EGK_07671, 28S ribosomal protein S36, mitochondrial, Macaca mulatta [G7NFX4]

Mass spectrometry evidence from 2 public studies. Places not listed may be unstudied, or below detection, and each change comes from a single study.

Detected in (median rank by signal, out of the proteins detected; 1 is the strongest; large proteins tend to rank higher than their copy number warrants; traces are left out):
cecum — rank 2100 of 6500 (1 study)
ileocecum — rank 2500 of 5300 (1 study)

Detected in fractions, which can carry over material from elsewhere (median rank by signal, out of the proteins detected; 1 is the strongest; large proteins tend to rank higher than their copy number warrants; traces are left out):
prefrontal cortex, heat-stable fraction — rank 140 of 1200 (1 study)